Title: Oryza sativa UAH, Ureidoglycolate hydrolase

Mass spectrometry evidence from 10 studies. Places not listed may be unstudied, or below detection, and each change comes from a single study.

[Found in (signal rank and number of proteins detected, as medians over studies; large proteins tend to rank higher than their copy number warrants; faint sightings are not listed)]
• anther	#480 of 1700 (1 study)
• seed	#1200 of 6000 (1 study)
• leaf	#1600 of 6800 (6 studies, 810 to 4000)
• shoot	#1400 of 4300 (1 study)
• shoot (Oryza sativa with Rhizoctonia solani)	#1400 of 4300 (1 study)
• leaf (Oryza sativa with Magnaporthe oryzae)	#1100 of 2300 (1 study)
• cultured cells	#1100 of 1900 (1 study)
• seedling	#2100 of 4200 (1 study)